# Ablim1 – Actin-binding LIM protein 1, Mus musculus [Q8K4G5] (entries 1 to 184 of 369)

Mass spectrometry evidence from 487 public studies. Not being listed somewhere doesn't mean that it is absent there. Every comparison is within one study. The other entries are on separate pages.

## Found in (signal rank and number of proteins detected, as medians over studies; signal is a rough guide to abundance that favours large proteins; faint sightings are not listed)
* cortical GFP-negative cells  no. 120 of 3900 (2 studies, 100 to 140)
* muscle-tendon junction  no. 250 of 3400 (1 study)
* heart endothelial cells  no. 150 of 820 (1 study)
* T-cell blasts  no. 410 of 4100 (1 study)
* heart left ventricle  no. 310 of 2200 (7 studies, 120 to 2400)
* left ventricle  no. 460 of 4700 (6 studies, 250 to 2300)
* cerebral microvessels  no. 320 of 2300 (1 study)
* skeletal muscle endothelial cells  no. 200 of 810 (1 study)
* heart  no. 440 of 3400 (32 studies, middle half 300 to 560)
* tendon  no. 460 of 3600 (1 study)
* podocytes  no. 680 of 7400 (1 study)
* heart infarct border zone  no. 430 of 2900 (1 study)
* soleus muscle  no. 430 of 2700 (9 studies, middle half 370 to 620)
* brain endothelial cells  no. 450 of 3100 (7 studies, 310 to 1200)
* lens fiber cells  no. 400 of 2300 (1 study)
* cardiomyocytes  no. 350 of 1800 (3 studies, 220 to 670)
* thalamus  no. 900 of 8800 (1 study)
* kidney medullary cells  no. 630 of 4200 (1 study)
* right ventricle  no. 670 of 4800 (4 studies, 300 to 2300)
* epididymal white adipose tissue  no. 680 of 4800 (5 studies, 530 to 1800)
* visceral adipose tissue  no. 870 of 6300 (2 studies, 610 to 1100)
* flexor digitorum brevis muscle  no. 460 of 1700 (1 study)
* skeletal muscle fibers  no. 460 of 1700 (2 studies, 350 to 570)
* subcutaneous adipose tissue  no. 910 of 6200 (2 studies, 780 to 1000)
* spleen T cells  no. 700 of 3300 (1 study)
* diaphragm  no. 980 of 6100 (1 study)
* gonadal adipose tissue  no. 1100 of 6400 (1 study)
* activated splenocytes  no. 960 of 5000 (1 study)
* mIMCD-3 cells  no. 980 of 5100 (2 studies, 600 to 1400)
* nucleus pulposus  no. 920 of 4300 (1 study)
* cortical thymic epithelial cells  no. 770 of 2900 (1 study)
* prefrontal cortex  no. 1100 of 5600 (4 studies, 650 to 1500)
* orthotopic ovarian tumor  no. 460 of 930 (1 study)
* naive CD8+ T cells  no. 1000 of 4700 (2 studies, 880 to 1200)
* γδT17 cells  no. 1200 of 6100 (1 study)
* right atrium  no. 1100 of 5500 (2 studies, 480 to 1800)
* naive CD4+ T cells  no. 900 of 3500 (4 studies, 480 to 2100)
* spleen B cells  no. 1200 of 5900 (2 studies)
* induced regulatory T cells  no. 960 of 3800 (1 study)
* colon epithelium (Mus musculus with Citrobacter rodentium)  no. 1300 of 6300 (1 study)
* lung endothelial cells  no. 490 of 900 (1 study)
* lung  no. 1300 of 5700 (19 studies, middle half 980 to 1700)
* cerebellum  no. 1000 of 3600 (11 studies, middle half 660 to 1300)
* muscle  no. 1000 of 3500 (2 studies)
* Purkinje cells  no. 900 of 2600 (1 study)
* forebrain  no. 1500 of 7600 (1 study)
* sciatic nerve  no. 1400 of 6400 (5 studies, 530 to 1900)
* B cells  no. 1400 of 6000 (3 studies, 970 to 2500)
* AML12 cells  no. 1200 of 4100 (3 studies, 1200 to 2600)
* splenic CD4+ T cells  no. 770 of 1700 (1 study)
* cortical astrocytes  no. 1600 of 6500 (1 study)
* left atrium  no. 1400 of 5300 (2 studies, 430 to 2400)
* T cells  no. 1400 of 5100 (4 studies, 870 to 2100)
* natural killer cells  no. 1300 of 4600 (1 study)
* CD8+ T cells  no. 1600 of 6600 (13 studies, middle half 1100 to 2100)
* CD4+ T cells  no. 1500 of 6100 (9 studies, middle half 960 to 1900)
* spinal cord neural stem cells  no. 1500 of 5400 (1 study)
* retina  no. 1400 of 4500 (10 studies, middle half 1000 to 2400)
* renal proximal tubule cells  no. 920 of 2000 (1 study)
* brain  no. 1500 of 5400 (39 studies, middle half 1100 to 1900)
* activated CD4+ T cells  no. 1400 of 4600 (2 studies, 1200 to 1600)
* frontal cortex  no. 1500 of 5400 (2 studies, 1500 to 1600)
* colon epithelial cells  no. 1600 of 5800 (4 studies, 1000 to 2300)
* C2C12 myotubes  no. 1300 of 3700 (4 studies, 490 to 2100)
* Th2 cells  no. 1800 of 7200 (2 studies, 1100 to 2500)
* glomerulus  no. 1700 of 6300 (3 studies, 1700 to 2400)
* adipose tissue  no. 1700 of 6500 (1 study)
* paw skin  no. 1800 of 6900 (2 studies, 1800 to 1900)
* cerebral cortex  no. 1500 of 4400 (16 studies, middle half 1100 to 1700)
* lymph node T cells  no. 1800 of 7000 (1 study)
* thymus  no. 1900 of 7800 (3 studies, 1400 to 2200)
* activated B cells  no. 2000 of 7800 (2 studies, 1500 to 2400)
* subcutaneous white adipose tissue  no. 1700 of 6100 (3 studies, 940 to 2200)
* hepatocytes  no. 1900 of 7100 (2 studies, 1800 to 2000)
* cultured hippocampal neurons  no. 1500 of 4400 (1 study)
* tear fluid  no. 730 of 1100 (1 study)
* small cell lung cancer cells  no. 1700 of 5700 (1 study)
* aortic root  no. 1200 of 2400 (1 study)
* brown adipose tissue  no. 1600 of 4700 (8 studies, middle half 1400 to 1800)
* olfactory bulb  no. 1700 of 5200 (2 studies, 1100 to 2300)
* hippocampus  no. 1600 of 4500 (30 studies, middle half 1400 to 1900)
* cortical neurons (Mus musculus with West Nile virus)  no. 1700 of 4800 (1 study)
* neural retina  no. 1900 of 6200 (2 studies, 1200 to 2600)
* hepatoma cells  no. 2200 of 8600 (1 study)
* LM3 cells  no. 1800 of 5800 (1 study)
* cytotoxic T cells  no. 2000 of 6600 (5 studies, 1600 to 2500)
* lung tumor  no. 1800 of 5500 (1 study)
* osteoclasts  no. 1400 of 3400 (1 study)
* peripheral nerve  no. 1300 of 2900 (1 study)
* marginal zone B cells  no. 1700 of 4900 (1 study)
* splenic marginal zone B cells  no. 1700 of 4900 (1 study)
* Th17 cells  no. 2000 of 6000 (1 study)
* peritoneal exudate cells  no. 1700 of 4700 (1 study)
* motor cortex  no. 1100 of 2100 (1 study)
* dentate gyrus  no. 1700 of 4700 (1 study)
* spleen  no. 2200 of 7500 (9 studies, middle half 1500 to 3500)
* sublingual gland  no. 1600 of 3900 (1 study)
* quadriceps muscle  no. 1800 of 4700 (2 studies, 1300 to 2300)
* hippocampal neurons  no. 2300 of 7300 (2 studies, 1900 to 2600)
* skeletal muscle  no. 1700 of 3800 (5 studies, 250 to 4700)
* bone marrow pro/pre-B cells  no. 1700 of 4200 (1 study)
* thoracic aorta  no. 2400 of 7900 (1 study)
* cortex  no. 1600 of 3400 (2 studies, 1500 to 1700)
* striatum  no. 2000 of 5700 (7 studies, 1000 to 2900)
* muscle stem cells  no. 2300 of 6900 (1 study)
* primary neurons  no. 2700 of 9200 (1 study)
* cortico-hippocampal neurons  no. 1700 of 3800 (1 study)
* bEnd.3 cells  no. 2000 of 5300 (2 studies, 1500 to 2600)
* mammary tumor cells  no. 1500 of 2700 (1 study)
* cortical neurons  no. 2000 of 5200 (8 studies, middle half 1600 to 2400)
* astrocytes  no. 2300 of 6800 (2 studies, 2100 to 2500)
* kidney tubules  no. 2200 of 6100 (2 studies, 2100 to 2200)
* dorsal root ganglion  no. 2600 of 7900 (3 studies, 820 to 3000)
* glomeruli  no. 2900 of 9700 (1 study)
* submandibular gland  no. 1800 of 3900 (1 study)
* gonadal white adipocytes  no. 2600 of 7600 (1 study)
* glomerular endothelial cells  no. 1900 of 4000 (1 study)
* cardiac endothelial cells  no. 1400 of 2100 (1 study)
* mixed forebrain culture  no. 1700 of 3300 (1 study)
* large intestine  no. 2600 of 7300 (1 study)
* extensor digitorum longus muscle  no. 1800 of 3400 (2 studies, 660 to 2900)
* aorta  no. 2100 of 4400 (3 studies, 1800 to 2200)
* small intestine  no. 2200 of 5200 (1 study)
* dentate gyrus granule cell layer  no. 1900 of 3700 (1 study)
* cardiac outflow tract  no. 2500 of 6200 (1 study)
* ovary  no. 2700 of 6900 (2 studies, 2300 to 3000)
* gastrocnemius muscle  no. 2100 of 4300 (2 studies, 2000 to 2300)
* kidney  no. 2500 of 5800 (18 studies, middle half 1700 to 2800)
* hippocampal CA pyramidal cell layer  no. 2000 of 3800 (1 study)
* circle of Willis  no. 2100 of 4000 (1 study)
* embryonic fibroblasts  no. 2700 of 6800 (10 studies, middle half 1600 to 3600)
* MEF cells  no. 2400 of 5100 (1 study)
* liver  no. 2500 of 5700 (49 studies, middle half 1900 to 3300)
* lens  no. 1900 of 3100 (2 studies, 1700 to 2000)
* primary myoblasts  no. 2600 of 6000 (1 study)
* corpus callosum  no. 2400 of 5100 (2 studies, 2000 to 2900)
* alveolar type 2 cells  no. 2100 of 3700 (1 study)
* intestinal epithelial cells  no. 3000 of 7300 (1 study)
* kidney glomerulus  no. 3200 of 8800 (1 study)
* hypothalamus  no. 2700 of 6200 (4 studies, 1800 to 3700)
* peritoneal mast cells  no. 2400 of 4700 (1 study)
* NSC-34 cells  no. 2800 of 6300 (1 study)
* stomach  no. 3000 of 7700 (3 studies, 2000 to 3100)
* B16 cells  no. 2600 of 5600 (1 study)
* spinal cord  no. 2000 of 3400 (4 studies, 1800 to 2400)
* forepaw  no. 2100 of 3500 (1 study)
* gastric epithelial cells  no. 2500 of 4400 (1 study)
* iKras PDAC cells  no. 2700 of 5100 (1 study)
* C2C12 cells  no. 3200 of 7200 (1 study)
* CLU177 cells  no. 2500 of 4100 (1 study)
* pancreatic cancer organoids  no. 2800 of 5100 (1 study)
* pancreas  no. 3400 of 7400 (2 studies, 3100 to 3700)
* midbrain  no. 2800 of 5100 (1 study)
* back skin  no. 2400 of 3600 (1 study)
* lung fibroblasts  no. 3400 of 7100 (1 study)
* cecum  no. 2600 of 4200 (1 study)
* colon  no. 3500 of 7500 (5 studies, 1100 to 3900)
* CGR8 cells  no. 3200 of 6000 (1 study)
* intestinal crypts  no. 2600 of 4100 (1 study)
* NIH-3T3 cells  no. 2900 of 4900 (5 studies, 230 to 2900)
* reprogrammed hepatocytes  no. 2500 of 3800 (1 study)
* mini-oocytes  no. 3200 of 6000 (1 study)
* pancreatic islets  no. 3900 of 8400 (3 studies, 2200 to 4100)
* pancreatic cancer cells  no. 3500 of 7100 (1 study)
* fibroblasts  no. 3400 of 6400 (2 studies, 1600 to 5100)
* B16-F10 cells  no. 3700 of 7400 (1 study)
* intestine  no. 3800 of 7800 (2 studies, 3100 to 4500)
* embryonic cerebral cortex  no. 3400 of 6200 (2 studies, 2700 to 4100)
* proximal colon  no. 3400 of 5900 (1 study)
* colon (Mus musculus with Citrobacter rodentium)  no. 3100 of 4700 (1 study)
* skin fibroblasts  no. 3300 of 5400 (1 study)
* distal colon  no. 3500 of 6000 (1 study)
* cancer-associated fibroblasts  no. 3400 of 5500 (1 study)
* ileum  no. 4000 of 6100 (1 study)
* ML-1 cells  no. 4600 of 7000 (1 study)
* N9 microglia  no. 4400 of 6300 (1 study)
* mammary xenograft tumor (Homo sapiens with Mus musculus)  no. 5400 of 8100 (1 study)

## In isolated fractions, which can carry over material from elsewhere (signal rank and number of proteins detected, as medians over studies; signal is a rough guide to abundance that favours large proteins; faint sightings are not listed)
* cortical cultures, culture medium (Mus musculus with Human alphaherpesvirus 1)  no. 280 of 2600 (1 study)
* cortical cultures, culture medium  no. 290 of 2500 (1 study)
* heart, decellularized extracellular matrix  no. 320 of 2600 (1 study)
* spinal cord, insoluble fraction  no. 440 of 3800 (1 study)
* T-cell blasts, T-cell immunological synaptosomes  no. 480 of 3300 (1 study)
* cerebellum, synaptic membranes  no. 460 of 3000 (1 study)
* heart left ventricle, soluble fraction  no. 550 of 3800 (1 study)